== SAUSA300_0485 (Cell-division initiation protein) in Staphylococcus aureus ==

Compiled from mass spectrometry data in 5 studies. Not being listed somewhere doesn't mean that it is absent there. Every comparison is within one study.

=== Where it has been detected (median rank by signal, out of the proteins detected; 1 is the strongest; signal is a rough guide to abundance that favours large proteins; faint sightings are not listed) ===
- cultured cells  no. 930 of 1400 (3 studies, 660 to 1100)

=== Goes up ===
- 6 µM L15 (5 h) vs DMSO — Staphylococcus aureus USA300 Lac (JE2) cells — 1.8× (n=4)
- 6 h vs 3 h of growth — secreted proteins from Staphylococcus aureus USA300 LAC cultures grown in TSB — 2.2× (n=4)
- 16 h vs 3 h of growth — secreted proteins from Staphylococcus aureus USA300 LAC cultures grown in TSB — 3.5× (n=4)
- growth in milk vs growth on BHI — Staphylococcus aureus JE2 (MRSA) cultures grown on agar — 3.4× (n=5)
- growth in milk vs growth on bovine serum — Staphylococcus aureus JE2 (MRSA) cultures grown on agar — 3.8× (n=5)

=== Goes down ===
- 6 h vs 3 h of growth — cells of Staphylococcus aureus USA300 LAC grown in TSB — 1.5× (n=4)
- 16 h vs 3 h of growth — cells of Staphylococcus aureus USA300 LAC grown in TSB — 1.6× (n=4)
- cefazolin (16 µg/mL) vs untreated — Staphylococcus aureus USA300 JE2 cultures in BHI broth — 1.9× (n=3)